**Homo sapiens B2RAH7 cDNA, FLJ94921, highly similar to Homo sapiens prolyl endopeptidase (PREP), mRNA**

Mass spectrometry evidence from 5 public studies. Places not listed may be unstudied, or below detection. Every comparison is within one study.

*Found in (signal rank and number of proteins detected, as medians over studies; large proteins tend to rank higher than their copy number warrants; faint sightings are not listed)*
- coronary artery smooth muscle cells  #22 of 3600 (2 studies, 12 to 32)
- T2 cells  #330 of 4700 (1 study)
- hTERT-BJ-5ta fibroblasts  #1500 of 2300 (1 study)
- craniopharyngioma  #2700 of 5300 (1 study)